== Membrane-bound lytic murein transglycosylase F (mltF) in Pseudomonas aeruginosa [Q9HXN1] ==

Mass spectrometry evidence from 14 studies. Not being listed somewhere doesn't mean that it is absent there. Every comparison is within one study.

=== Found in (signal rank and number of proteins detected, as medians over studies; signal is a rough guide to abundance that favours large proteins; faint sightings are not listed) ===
  cultured cells (Pseudomonas aeruginosa with Pseudomonas phage WCHPA-P1) — #970 of 3400 (1 study)
  cultured cells (Pseudomonas aeruginosa with Pseudomonas phage phiKZ) — #1500 of 3000 (2 studies, 1300 to 1800)
  cultured cells — #1500 of 2800 (12 studies, middle half 1300 to 1700)

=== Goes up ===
  carbenicillin (4 h) vs untreated 4 h control — Pseudomonas aeruginosa clinical isolate LESB58 grown in cation-adjusted Mueller-Hinton broth — 2.3x (n=4)

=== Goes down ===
  nutrient-replete growth vs 48 h nitrogen starvation — Pseudomonas aeruginosa UCBPP-PA14 cells in MOPS minimal medium — 1.6x (n=4)